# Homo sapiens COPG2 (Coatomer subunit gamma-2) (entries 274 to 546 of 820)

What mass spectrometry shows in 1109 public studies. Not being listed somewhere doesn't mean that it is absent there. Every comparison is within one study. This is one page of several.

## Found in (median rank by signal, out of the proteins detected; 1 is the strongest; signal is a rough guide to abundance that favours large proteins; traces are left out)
• MOLM-13 cells | #1500 of 4800 (4 studies, 1100 to 2100)
• SK-N-SH cells | #1300 of 3300 (1 study)
• foreskin fibroblasts | #1600 of 5100 (2 studies, 1400 to 1700)
• iPSC-derived neural stem cells (Homo sapiens with Zika virus) | #860 of 1500 (1 study)
• endothelial cells | #1500 of 4300 (1 study)
• A549 cells | #1800 of 6400 (25 studies, middle half 1300 to 2000)
• A549-hACE2 cells | #1800 of 6700 (1 study)
• DKFZ-BT66 cells | #1700 of 5700 (1 study)
• LPS141 cells | #1800 of 6600 (1 study)
• SUM159PT cells | #1700 of 5600 (5 studies, 700 to 3000)
• colon goblet cells | #1800 of 6800 (1 study)
• 293T cells | #1600 of 5400 (2 studies, 1300 to 2000)
• A431 cells | #2000 of 7900 (3 studies, 1900 to 2800)
• MCF10A cells | #1700 of 6000 (8 studies, middle half 1600 to 2200)
• iPSC-derived microglia | #1800 of 6700 (2 studies, 1600 to 2000)
• hepatocytes | #1400 of 4100 (3 studies, 1400 to 3200)
• pericytes (Homo sapiens with Human immunodeficiency virus 1 with Severe acute respiratory syndrome coronavirus 2) | #1800 of 6500 (1 study)
• tear fluid | #1300 of 3200 (2 studies, 420 to 2200)
• peripheral blood leukocytes | #1400 of 4100 (1 study)
• cancer cell lines | #1900 of 6900 (2 studies, 1700 to 2100)
• platelets | #1400 of 3500 (4 studies, 760 to 1900)
• UPMD2 cells | #1300 of 3200 (1 study)
• 786-O cells | #920 of 1600 (1 study)
• SK-N-SH cells (Homo sapiens with Japanese encephalitis virus) | #1300 of 3200 (1 study)
• sperm | #1600 of 5000 (5 studies, 980 to 2700)
• Caki-1 cells | #1200 of 2800 (2 studies, 1100 to 1300)
• Hs 578T cells | #1700 of 5600 (2 studies, 1600 to 1900)
• breast tumor | #1500 of 4100 (7 studies, 1100 to 2200)
• AsPC-1 cells | #1700 of 5300 (2 studies, 1300 to 2100)
• iPSC-derived cardiomyocytes | #1600 of 4600 (8 studies, middle half 1400 to 2300)
• trophoblast stem cells | #1500 of 4400 (1 study)
• kidney tubulointerstitium | #1900 of 6800 (1 study)
• skeletal muscle myotubes | #1400 of 3400 (2 studies, 670 to 2000)
• SeAx cells | #1400 of 3500 (1 study)
• 293T cells (Homo sapiens with Severe acute respiratory syndrome coronavirus 2) | #2000 of 7600 (1 study)
• SK-OV-3 cells | #1600 of 4800 (3 studies, 1400 to 2300)
• prostate cancer organoids | #2000 of 7100 (1 study)
• QBI-293 cells | #2000 of 7000 (1 study)
• honeycomb cyst airway | #1400 of 3500 (1 study)
• BJ-5ta cells | #1900 of 6400 (1 study)
• SCaBER cells | #1700 of 5400 (1 study)
• ES-2 cells | #1600 of 4800 (1 study)
• germinal vesicle oocytes | #1800 of 6000 (1 study)
• decidua | #1000 of 1900 (1 study)
• kidney cortex | #1900 of 6200 (1 study)
• SW480 cells | #2000 of 6900 (7 studies, 990 to 2900)
• pericytes (Homo sapiens with Severe acute respiratory syndrome coronavirus 2) | #1900 of 6500 (1 study)
• 143B cells | #1600 of 4500 (1 study)
• U2OS cells | #1900 of 6600 (13 studies, middle half 1600 to 2300)
• A549 cells (Homo sapiens with Simian adenovirus Y25 with Severe acute respiratory syndrome coronavirus 2) | #1900 of 6400 (1 study)
• PC-3 and PC-3M cells | #1200 of 2600 (1 study)
• pancreatic duct-like organoids | #1700 of 5200 (2 studies, 1200 to 2200)
• KM12C cells | #2000 of 6800 (1 study)
• T2 cells | #1600 of 4700 (1 study)
• prostate | #1600 of 4700 (2 studies)
• colon organoids | #1800 of 5400 (2 studies, 880 to 2600)
• pancreatic tumor | #2200 of 8200 (2 studies, 1800 to 2600)
• C1R cells | #1100 of 2200 (1 study)
• KG-1 cells | #1900 of 6000 (1 study)
• double-positive cells | #1800 of 5800 (1 study)
• GAMG cells | #2000 of 7000 (2 studies, 1300 to 2800)
• SIG-M5 cells | #1800 of 5800 (1 study)
• BT-549 cells | #1900 of 5900 (4 studies, 1700 to 2300)
• HFFF-TERT fibroblasts (Homo sapiens with Human betaherpesvirus 5) | #2000 of 7000 (2 studies, 1500 to 2500)
• SKOV3-IP1 cells | #1900 of 6300 (1 study)
• NCI-H2030 cells | #1800 of 5600 (2 studies, 1600 to 2100)
• bronchial epithelial cells | #1800 of 5500 (1 study)
• colon | #1600 of 4400 (4 studies, 800 to 3300)
• HAP1 cells | #2000 of 7000 (12 studies, middle half 1800 to 3000)
• SiHa cells (Homo sapiens with Human papillomavirus type 16) | #1500 of 3900 (1 study)
• neurons | #1900 of 5800 (1 study)
• bronchial epithelial cells (Homo sapiens with Severe acute respiratory syndrome-related coronavirus) | #1800 of 5400 (1 study)
• 1BR3-hTERT cells | #2100 of 7400 (1 study)
• brain microvascular endothelial cells | #1700 of 4900 (5 studies, 1100 to 3400)
• OVCAR-8 cells | #1900 of 6000 (1 study)
• 2-cell embryo | #1900 of 6100 (1 study)
• C-33 A cells | #910 of 1400 (1 study)
• chronic lymphocytic leukemia cells | #1500 of 3800 (3 studies, 1400 to 2100)
• iPSC-derived astrocytes | #2000 of 6800 (3 studies, 1300 to 4300)
• ChiPS4 cells | #1500 of 3900 (1 study)
• H4 cells | #1800 of 5100 (1 study)
• left ventricle | #1900 of 6100 (2 studies, 1900 to 2000)
• SK-N-SH cells (Homo sapiens with West Nile virus) | #1400 of 3200 (1 study)
• MM.1S cells | #2000 of 6400 (6 studies, 750 to 2700)
• T47D cells | #1600 of 4300 (8 studies, middle half 1300 to 1700)
• C3A cells | #1500 of 3400 (1 study)
• cardiac microtissue | #1400 of 3300 (1 study)
• JeKo-1 cells | #1900 of 5500 (1 study)
• N/TERT-1 keratinocytes | #2100 of 6900 (1 study)
• LS174T cells | #1700 of 4700 (2 studies, 1400 to 2000)
• AML blasts | #1900 of 5800 (2 studies, 1000 to 2800)
• BT40 cells | #1700 of 4600 (1 study)
• A-498 cells | #1800 of 5300 (2 studies, 1800 to 1900)
• bone marrow stromal stem cells | #1500 of 3700 (1 study)
• intrahepatic cholangiocarcinoma cell lines | #1300 of 2700 (1 study)
• monocytes | #1400 of 2900 (4 studies, 680 to 1800)
• low-density neutrophils | #1500 of 3200 (1 study)
• bronchial epithelial cells (Homo sapiens with Severe acute respiratory syndrome coronavirus 2) | #1900 of 5400 (1 study)
• Hep3B2.1-7 cells | #2100 of 6600 (1 study)
• colorectal tumor | #1800 of 5100 (4 studies, 1400 to 2300)
• lung microvascular endothelial cells | #1700 of 4600 (1 study)
• epidermis of skin equivalent | #1500 of 3700 (1 study)
• HCT116 cells | #1900 of 5600 (28 studies, middle half 1600 to 2200)
• SK-MEL-147 cells | #2300 of 8000 (1 study)
• adipocytes | #1600 of 3700 (2 studies, 770 to 2400)
• coronary artery endothelial cells | #1800 of 4800 (1 study)
• adrenal gland | #2000 of 6300 (3 studies, 1400 to 2700)
• U937 cells | #1900 of 5400 (6 studies, 750 to 2400)
• liver metastasis | #2200 of 7000 (1 study)
• MKL-1 cells (Homo sapiens with Merkel cell polyomavirus) | #1600 of 3900 (1 study)
• HFE145 cells | #1300 of 2400 (1 study)
• brainstem organoids | #1400 of 3000 (1 study)
• HPAF-II cells | #1800 of 4900 (1 study)
• Capan-2 cells | #1600 of 3600 (2 studies, 1500 to 1600)
• adrenal medulla | #1300 of 2400 (1 study)
• blood | #1500 of 3400 (1 study)
• 92-1 cells | #1400 of 2900 (1 study)
• PLB-985 cells | #2000 of 5900 (1 study)
• synovial fibroblasts | #2000 of 6000 (1 study)
• pancreatic islets | #2000 of 5800 (2 studies, 1800 to 2200)
• OVSAHO cells | #1900 of 5000 (1 study)
• Calu-3 cells (Homo sapiens with Severe acute respiratory syndrome coronavirus 2) | #2300 of 7400 (4 studies, 1600 to 3300)
• small airway | #1300 of 2600 (1 study)
• ovarian clear cell carcinoma cells | #2100 of 6100 (1 study)
• HEL92.1.7 cells | #2000 of 5800 (1 study)
• acute myeloid leukemia cells | #1700 of 4300 (1 study)
• SK-HEP-1 cells | #1600 of 3600 (1 study)
• WM239A cells | #2200 of 7200 (1 study)
• HBEC3-KT cells | #1800 of 4600 (1 study)
• HFE cells | #1100 of 1700 (1 study)
• RMG-1 cells | #1300 of 2500 (1 study)
• NB4 cells | #1900 of 4900 (2 studies, 1600 to 2100)
• temporal lobe | #1600 of 3800 (1 study)
• pheochromocytoma cells | #1600 of 3600 (1 study)
• right ventricle myocardium | #1400 of 2600 (1 study)
• HaCaT cells | #2300 of 7100 (4 studies, 1200 to 2700)
• HPNE cells | #1900 of 4900 (1 study)
• A1847 cells | #1800 of 4400 (1 study)
• OE19 cells | #1500 of 3200 (1 study)
• HCT-15 cells | #2000 of 5400 (1 study)
• epithelium overlying fibroblastic foci | #1400 of 2500 (1 study)
• MNT-1 cells | #2100 of 5800 (2 studies, 1500 to 2600)
• skin organoid epidermis | #2300 of 7100 (1 study)
• HepAD38 cells | #1800 of 4400 (1 study)
• left atrium | #2000 of 5300 (1 study)
• dermal fibroblasts | #2100 of 5700 (9 studies, middle half 1400 to 2500)
• endometrium | #1700 of 4000 (1 study)
• NCI-H1568 cells | #2300 of 7200 (1 study)
• Kasumi-1 cells | #1800 of 4500 (3 studies, 1700 to 2300)
• 2102Ep cells | #1500 of 3200 (1 study)
• A673 cells | #2100 of 5900 (2 studies, 1500 to 2700)
• naive pluripotent stem cells | #1800 of 4300 (1 study)
• MIA PaCa-2 cells | #2100 of 5600 (8 studies, middle half 1200 to 2500)
• KURAMOCHI cells | #2000 of 5100 (1 study)
• colorectal adenoma | #2000 of 5200 (2 studies, 1700 to 2300)
• PC-3 cells | #2200 of 6400 (9 studies, middle half 1900 to 2700)
• OVCAR-3 cells | #2600 of 8700 (2 studies, 1200 to 3900)
• hepatic progenitor cells | #1600 of 3400 (1 study)
• bone marrow mesenchymal stromal cells | #1900 of 4800 (2 studies, 1500 to 2300)
• breast cell lines | #1300 of 2300 (1 study)
• DLD-1 cells | #1700 of 3800 (9 studies, middle half 1300 to 1800)
• endothelial colony forming cells | #2500 of 8300 (1 study)
• BT-20 cells | #2200 of 6000 (2 studies, 2000 to 2300)
• appendix | #1200 of 2000 (1 study)
• CD4+ T cells | #2400 of 7700 (2 studies, 2100 to 2800)
• HepG2 cells | #2200 of 6400 (18 studies, middle half 1800 to 2700)
• HFF-1 cells | #2000 of 5400 (3 studies, 1300 to 2600)
• kidney organoids | #1800 of 4200 (1 study)
• granulosa cells | #2000 of 5200 (2 studies, 1700 to 2300)
• TIG-3 cells | #2300 of 6700 (1 study)
• 22Rv1 cells | #2200 of 6000 (5 studies, 1900 to 3300)
• oocytes | #1200 of 1900 (1 study)
• C-28/I2 cells | #1700 of 3800 (1 study)
• A549 cells (Homo sapiens with Severe acute respiratory syndrome coronavirus 2) | #1800 of 4100 (4 studies, 970 to 2000)
• iPSC-derived macrophages | #2000 of 5300 (3 studies, 1300 to 2200)
• podocytes | #1500 of 2700 (2 studies, 1300 to 1600)
• monocyte-derived mature dendritic cells (Homo sapiens with Human alphaherpesvirus 1) | #1800 of 3900 (1 study)
• skin tumor | #2300 of 6500 (1 study)
• MRC-5 cells | #1900 of 4700 (2 studies, 1400 to 2500)
• anus | #1400 of 2600 (1 study)
• THP-1 macrophages | #2100 of 5500 (7 studies, 1700 to 3500)
• MelJuSo cells | #2000 of 5000 (2 studies, 1600 to 2400)
• frontal lobe | #1500 of 3000 (1 study)
• telencephalic organoids | #2200 of 5900 (1 study)
• mature monocyte-derived dendritic cells (Homo sapiens with human herpesvirus 1) | #1700 of 3800 (1 study)
• adipose-derived stem cells | #1600 of 3100 (1 study)
• monocyte-derived mature dendritic cells (Homo sapiens with Human alphaherpesvirus 2) | #1800 of 3900 (1 study)
• Expi293F cells | #1700 of 3400 (1 study)
• intestinal organoid monolayers (Homo sapiens with microbial community) | #2300 of 6300 (1 study)
• AML cells | #2200 of 5800 (4 studies, 880 to 2400)
• VCaP cells | #2300 of 6300 (2 studies, 2000 to 2500)
• PL-21 cells | #2200 of 5700 (1 study)
• RERF-LC-KJ cells | #1600 of 3300 (1 study)
• esophagus | #2200 of 5900 (2 studies, 2200 to 2300)
• BLM cells | #2500 of 7700 (1 study)
• OE33 cells | #2000 of 4600 (2 studies, 1900 to 2000)
• mature monocyte-derived dendritic cells (Homo sapiens with human herpesvirus 2) | #1800 of 3800 (1 study)
• heart left ventricle | #2400 of 6800 (2 studies, 2000 to 2800)
• skin fibroblasts | #1900 of 4300 (8 studies, middle half 1600 to 1900)
• THP-1 cells | #2200 of 5500 (14 studies, middle half 1900 to 2800)
• lung | #2000 of 4700 (5 studies, 1300 to 2800)
• LN-18 cells | #1400 of 2300 (1 study)
• GP2d cells | #2300 of 6200 (1 study)
• KYSE-270 cells | #2700 of 8300 (1 study)
• keratinocytes | #1900 of 4200 (5 studies, 1300 to 2400)
• epithelial cells | #1600 of 2900 (1 study)
• monocyte-derived macrophages | #2200 of 5700 (5 studies, 1800 to 3000)
• SupT1 cells | #1400 of 2300 (1 study)
• CHP-212 cells | #1300 of 1900 (1 study)
• articular chondrocytes | #2500 of 7200 (1 study)
• exocrine pancreas | #2300 of 5800 (2 studies, 2100 to 2400)
• hCMEC/D3 cells | #2200 of 5500 (2 studies, 1800 to 2600)
• EGI-1 cells | #2300 of 5800 (1 study)
• urinary bladder | #2000 of 4600 (1 study)
• neutrophils | #1700 of 3100 (4 studies, 1400 to 2000)
• IGROV1 cells | #2200 of 5200 (1 study)
• meibomian gland carcinoma cells | #1800 of 3800 (1 study)
• Huh7 xenograft tumor (Homo sapiens with Mus musculus) | #2000 of 4400 (1 study)
• NCI-H292 cells | #1400 of 2000 (1 study)
• THP-1 cells (Homo sapiens with Semliki Forest virus) | #2100 of 4900 (1 study)
• soleus muscle | #2100 of 4700 (2 studies, 1900 to 2200)
• pancreatic tumor epithelium | #1700 of 3200 (1 study)
• microglia | #2600 of 7200 (1 study)
• SD-1 cells | #2300 of 5700 (1 study)
• cardiac endothelial cells | #2800 of 8400 (1 study)
• T-ALL cells | #2600 of 7500 (1 study)
• RKO cells | #2200 of 5200 (7 studies, 1400 to 3000)
• K029A cells | #2500 of 6600 (1 study)
• KG-1a cells | #2400 of 6000 (1 study)
• ABC-1 cells | #1800 of 3300 (1 study)
• liver | #2100 of 4800 (13 studies, middle half 1600 to 2900)
• A375R cells | #2300 of 5600 (1 study)
• iPSC-derived endothelial cells | #2500 of 6700 (1 study)
• SET-2 cells | #2400 of 5900 (1 study)
• iPSC-derived midbrain dopaminergic neurons | #2600 of 6800 (2 studies, 2500 to 2700)
• Huh7 cells (Homo sapiens with MERS coronavirus) | #2600 of 6900 (1 study)
• metastatic pancreatic ductal adenocarcinoma tumor | #2600 of 7000 (1 study)
• memory T cells | #2300 of 5500 (1 study)
• cytotrophoblast progenitor cells | #1700 of 2900 (1 study)
• paraganglioma | #1800 of 3500 (1 study)
• ReN-derived astrocytes | #1500 of 2300 (1 study)
• gastric cancer cell lines | #2700 of 7500 (1 study)
• tonsil | #2200 of 5000 (1 study)
• tumor pericytes | #2400 of 5600 (1 study)
• stem cell-derived cardiomyocyte aggregates | #2000 of 4000 (1 study)
• KGN cells | #2000 of 4100 (3 studies, 1200 to 2000)
• jejunal enteroids | #2600 of 6700 (1 study)
• HUVEC | #2600 of 6500 (5 studies, 1300 to 3600)
• colon mucosa | #2000 of 4100 (2 studies, 2000 to 2100)
• astrocytes (Homo sapiens with Severe acute respiratory syndrome coronavirus 2) | #2400 of 5600 (1 study)
• MRC-5 cells (Homo sapiens with Simian adenovirus Y25 with Severe acute respiratory syndrome coronavirus 2) | #2500 of 5900 (1 study)
• luminal progenitor cells | #2500 of 5800 (1 study)
• aortic endothelial cells | #2500 of 6100 (2 studies, 2000 to 3000)
• CD8+ T cells | #1700 of 2900 (1 study)
• lymphoblastoid cells | #1900 of 3600 (2 studies, 1700 to 2200)
• induced hepatocytes | #2500 of 5900 (1 study)
• Huh7 cells (Homo sapiens with Severe acute respiratory syndrome coronavirus 2) | #2800 of 7600 (1 study)
• stem cell-derived islets | #2200 of 4700 (1 study)
• HLE-B3 cells | #2200 of 4600 (1 study)
• temporal cortex | #2300 of 4800 (2 studies, 2100 to 2400)
• monocyte-derived mature dendritic cells | #2000 of 3900 (1 study)
• diffuse intrinsic pontine glioma cells | #1900 of 3300 (1 study)
• H4 neuroglioma cells | #1900 of 3500 (1 study)
• hippocampus | #2400 of 5300 (1 study)
• MEG-01 cells | #2800 of 7300 (2 studies, 2400 to 3200)
• blood outgrowth endothelial cells | #3000 of 8300 (1 study)
• CaOV3 cells | #2300 of 5000 (1 study)
• skin | #2100 of 4200 (6 studies, 420 to 2500)
• bone marrow plasma cells | #2300 of 4900 (2 studies, 2200 to 2500)
• myoblasts | #1900 of 3400 (1 study)
• skin-derived mast cells | #2100 of 4100 (1 study)
• A549-ACE2 cells (Homo sapiens with Severe acute respiratory syndrome-related coronavirus) | #2500 of 5700 (1 study)
• olfactory neuroepithelial cells | #1800 of 2900 (1 study)